Chlorocebus sabaeus RBM10 – RNA binding motif protein 10 [A0A0D9RMK2]

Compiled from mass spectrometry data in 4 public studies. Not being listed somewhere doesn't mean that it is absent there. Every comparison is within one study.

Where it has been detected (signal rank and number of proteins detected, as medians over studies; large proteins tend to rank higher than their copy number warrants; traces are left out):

Vero E6 cells (Chlorocebus sabaeus with Severe acute respiratory syndrome coronavirus 2); #1100 of 4400 (3 studies, 1000 to 3200)
COS-7 cells; #2000 of 7900 (1 study)
Vero E6 cells; #2200 of 5100 (2 studies, 1000 to 3400)